**TG 11:0_16:0_22:6**

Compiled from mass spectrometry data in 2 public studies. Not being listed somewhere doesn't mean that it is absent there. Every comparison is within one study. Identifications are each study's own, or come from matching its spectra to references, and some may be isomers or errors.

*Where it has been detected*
* brown adipose tissue (Mus musculus)	1 study
* liver (Mus musculus)	1 study
* adipose tissue (Mus musculus)	1 study